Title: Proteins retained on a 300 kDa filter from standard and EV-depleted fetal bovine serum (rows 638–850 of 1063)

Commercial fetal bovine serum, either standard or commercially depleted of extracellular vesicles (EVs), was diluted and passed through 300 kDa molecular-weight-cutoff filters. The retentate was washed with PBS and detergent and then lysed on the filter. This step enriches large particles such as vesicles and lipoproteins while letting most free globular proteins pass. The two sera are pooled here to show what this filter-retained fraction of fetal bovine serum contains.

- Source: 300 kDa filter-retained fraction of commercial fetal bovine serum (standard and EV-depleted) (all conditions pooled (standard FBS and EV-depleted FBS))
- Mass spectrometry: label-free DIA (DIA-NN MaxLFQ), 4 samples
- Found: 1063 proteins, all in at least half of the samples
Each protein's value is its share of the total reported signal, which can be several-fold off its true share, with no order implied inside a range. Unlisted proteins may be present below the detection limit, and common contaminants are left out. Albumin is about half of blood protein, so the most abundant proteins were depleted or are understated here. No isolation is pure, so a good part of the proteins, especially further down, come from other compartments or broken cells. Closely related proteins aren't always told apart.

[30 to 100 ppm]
- ACAN, Aggrecan core protein
- ACO1, Cytoplasmic aconitate hydratase
- ACSL4, Acyl-CoA synthetase long chain family member 4
- ACSS2, propionate--CoA ligase
- ACTN4, Alpha-actinin-4
- ACTR3, Actin-related protein 3
- ADGRE3, Adhesion G protein-coupled receptor E3
- ADH4, Alcohol dehydrogenase 4 (class II), pi polypeptide
- ALDOB, Fructose-bisphosphate aldolase B
- ANTXR1, ANTXR cell adhesion molecule 1
- AP2A1, AP-2 complex subunit alpha
- AP2M1, AP-2 complex subunit mu
- ARHGAP15, Rho GTPase-activating protein 15
- ARL2, ADP-ribosylation factor-like protein 2
- ARPC1A, Actin-related protein 2/3 complex subunit 1A
- ATP6V1E1, V-type proton ATPase subunit E 1
- AZU1, Azurocidin 1
- BASP1, Brain acid soluble protein 1
- BCAM, Basal cell adhesion molecule
- BHMT, Betaine--homocysteine S-methyltransferase 1
- BPGM, Bisphosphoglycerate mutase
- BZW1, Basic leucine zipper and W2 domains 1
- CACNA2D1, Calcium voltage-gated channel auxiliary subunit alpha2delta 1
- CAPZB, F-actin-capping protein subunit beta
- CAVIN2, Caveolae associated protein 2
- CCT2, T-complex protein 1 subunit beta
- CCT4, T-complex protein 1 subunit delta
- CCT6A, T-complex protein 1 subunit zeta
- CCT8, T-complex protein 1 subunit theta
- CD48, CD48 molecule
- CD5, T-cell surface glycoprotein CD5
- CD84, CD84 molecule
- CHMP1B, Charged multivesicular body protein 1b
- CHMP2A, Charged multivesicular body protein 2A
- CKB, Creatine kinase B-type
- CLDN5, Claudin-5
- CMTM6, CKLF like MARVEL transmembrane domain containing 6
- CORO1B, Coronin
- CORO1C, Coronin
- CRYAB, Alpha-crystallin B chain
- CSE1L, Exportin-2
- CSRP2, Cysteine and glycine-rich protein 2
- CTSD, Cathepsin D
- DAG1, Dystroglycan 1
- DCTN4, Dynactin subunit 4
- DHH, Hedgehog protein
- DIP2B, Disco interacting B
- DPP4, Dipeptidyl peptidase 4
- DSTN, Destrin
- EDIL3, EGF like repeats and discoidin domains 3
- EEF1D, Elongation factor 1-delta
- EFR3A, EFR3 homolog A
- ENPP1, Ectonucleotide pyrophosphatase/phosphodiesterase 1
- EPRS1, Glutamyl-prolyl-tRNA synthetase 1
- F2RL3, F2R like thrombin or trypsin receptor 3
- FBLN5, Fibulin-5
- FBLN7, Fibulin 7
- FH, Fumarate hydratase, mitochondrial
- FMOD, Fibromodulin
- FN3KRP, protein-ribulosamine 3-kinase
- FYN, Tyrosine-protein kinase Fyn
- G6PD, Glucose-6-phosphate 1-dehydrogenase
- GANAB, Glucosidase II alpha subunit
- GFUS, GDP-L-fucose synthase
- GPC1, Glypican-1
- GPM6A, Neuronal membrane glycoprotein M6-a
- GPRC5C, G-protein coupled receptor family C group 5 member C
- GSTA1, Glutathione S-transferase A1
- GSTT2, glutathione transferase
- gypb, Glycophorin B
- HMCN1, Hemicentin 1
- HMGB1, High mobility group protein B1
- IST1, IST1 homolog
- LAP3, Cytosol aminopeptidase
- LCP1, Lymphocyte cytosolic protein 1
- LDLR, Low-density lipoprotein receptor
- LOC514552, Cationic amino acid transporter C-terminal domain-containing protein
- LOC515333, ATP binding cassette subfamily C member 4
- LOC784305, ATP binding cassette subfamily C member 4
- LRP1, LDL receptor related protein 1
- LTBP4, Latent transforming growth factor beta binding protein 4
- M6PR, Cation-dependent mannose-6-phosphate receptor
- MAGED2, MAGE family member D2
- MAN1A1, alpha-1,2-Mannosidase
- MAP2, Microtubule-associated protein
- MARCKS, Myristoylated alanine-rich C-kinase substrate
- MARCKSL1, MARCKS-related protein
- MDH1, Malate dehydrogenase, cytoplasmic
- MMRN1, Multimerin 1
- MOV10, Putative helicase MOV-10
- NAPA, Alpha-soluble NSF attachment protein
- NCL, Nucleolin
- NEDD4, HECT-type E3 ubiquitin transferase
- NPEPPS, Aminopeptidase
- NPL, N-acetylneuraminate lyase
- NQO2, N-ribosyldihydronicotinamide:quinone reductase 2
- NT5E, 5'-nucleotidase
- OLFM4, Olfactomedin 4
- OLFML3, Olfactomedin-like protein 3
- P82943, Regakine-1
- PBLD, Phenazine biosynthesis-like domain-containing protein
- PCOLCE, Procollagen C-endopeptidase enhancer
- PCYOX1L, Prenylcysteine oxidase 1-like
- PEBP1, Phosphatidylethanolamine-binding protein 1
- PGAM1, Phosphoglycerate mutase 1
- PGM1, Phosphoglucomutase-1
- PIGR, Polymeric immunoglobulin receptor
- PLA1A, Phospholipase A1 member A
- PLIN1, Perilipin
- PLIN3, Perilipin
- PLXNB3, Plexin B3
- PRNP, Major prion protein
- PRXL2B, Prostamide/prostaglandin F synthase
- PSMB1, Proteasome subunit beta type-1
- PSMB5, Proteasome subunit beta type-5
- PSMB6, Proteasome subunit beta type-6
- PSMC3, Proteasome 26S subunit, ATPase 3
- PSMC5, 26S proteasome regulatory subunit 8
- PTGFRN, Prostaglandin F2 receptor inhibitor
- PTK7, Protein tyrosine kinase 7 (inactive)
- PTPRB, protein-tyrosine-phosphatase
- PTPRCAP, Protein tyrosine phosphatase receptor type C-associated protein
- PTPRG, protein-tyrosine-phosphatase
- PTX3, Pentraxin-related protein PTX3
- PYGB, Glycogen phosphorylase, brain form
- RAB21, Ras-related protein Rab-21
- RACK1, Small ribosomal subunit protein RACK1
- RELN, Reelin
- RNASE4, Ribonuclease 4
- RPL11, Large ribosomal subunit protein uL5
- RPL23, Large ribosomal subunit protein uL14
- RPL26, Large ribosomal subunit protein uL24
- RPL28, Large ribosomal subunit protein eL28
- RPL36A, Large ribosomal subunit protein eL42
- RPL7, Large ribosomal subunit protein uL30
- RPL7A, Large ribosomal subunit protein eL8
- RPS5, Small ribosomal subunit protein uS7
- RPS6, Small ribosomal subunit protein eS6
- RPS9, Small ribosomal subunit protein uS4
- RRAS2, RAS related 2
- RRM1, Ribonucleoside-diphosphate reductase
- S100A9, Protein S100-A9
- SEC31A, SEC31 homolog A, COPII coat complex component
- SELENOP, Selenoprotein P
- SERBP1, SERPINE1 mRNA binding protein 1
- SERINC1, Serine incorporator 1
- SERPINA3-7, Endopin 2
- SHMT1, Serine hydroxymethyltransferase, cytosolic
- SMOC1, SPARC related modular calcium binding 1
- SRP14, Signal recognition particle 14 kDa protein
- SULT1B1, Sulfotransferase 1B1
- SVEP1, Sushi, von Willebrand factor type A, EGF and pentraxin domain containing 1
- SYPL1, Synaptophysin like 1
- TAOK3, TAO kinase 3
- THY1, Thy-1 cell surface antigen
- TNXB, Tenascin XB
- UBE2M, NEDD8-conjugating enzyme Ubc12
- UBQLN1, Ubiquilin 1
- VAMP8, Vesicle-associated membrane protein 8
- VPS37C, VPS37C subunit of ESCRT-I
- WBP2, WW domain binding protein 2
- WWP1, E3 ubiquitin-protein ligase

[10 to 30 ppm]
- ACAT2, Acetyl-CoA acetyltransferase 2
- ACTR2, Actin-related protein 2
- AKR1C4, AKR1C4 protein
- ALDOC, Fructose-bisphosphate aldolase
- ANO6, Anoctamin
- AP1B1, AP complex subunit beta
- APMAP, Adipocyte plasma membrane-associated protein
- AQP1, Aquaporin-1
- ATP2B1, Calcium-transporting ATPase
- ATP6AP2, Renin receptor
- C1R, Complement C1r
- CA2, Carbonic anhydrase 2
- CHMP1A, Charged multivesicular body protein 1A
- DAAM1, Dishevelled associated activator of morphosis 1
- DKK3, DKK3 protein
- DNAJA2, DnaJ homolog subfamily A member 2
- DNM1L, Dynamin-1-like protein
- DPYS, Dihydropyrimidinase
- EHD4, EH domain containing 4
- FAH, Fumarylacetoacetase
- FSTL1, Follistatin-related protein 1
- GDI2, Rab GDP dissociation inhibitor beta
- HYAL2, Hyaluronidase-2
- IL1RAP, Interleukin 1 receptor accessory protein
- MEGF10, Multiple EGF like domains 10
- MINPP1, Multiple inositol polyphosphate phosphatase 1
- MOB3A, MOB kinase activator 3A
- NANS, N-acetylneuraminate synthase
- NAP1L4, Nucleosome assembly protein 1-like 4
- PCBP2, Poly(rC) binding protein 2
- PDCD6, Programmed cell death 6
- PIK3R6, PIK3R6 protein
- PLXND1, Plexin D1
- PNP, Purine nucleoside phosphorylase
- PSMB4, Proteasome subunit beta type-4
- PSMD2, 26S proteasome non-ATPase regulatory subunit 2
- RAB37, RAB37, member RAS onco family
- RPL12, Large ribosomal subunit protein uL11
- RUVBL2, RuvB-like 2
- S100A4, Protein S100-A4
- SARS1, Serine--tRNA ligase, cytoplasmic
- SNRPB2, Small nuclear ribonucleoprotein polypeptide B2
- SPON1, Spondin-1
- TALDO1, Transaldolase
- TGFB1I1, Transforming growth factor beta-1-induced transcript 1 protein
- TGM2, Protein-glutamine gamma-glutamyltransferase 2
- TPM3, Tropomyosin alpha-3 chain
- UROC1, urocanate hydratase
- VPS4A, vesicle-fusing ATPase
- VSIR, Uncharacterized protein MGC151567
- VTA1, Vacuolar protein sorting-associated protein VTA1 homolog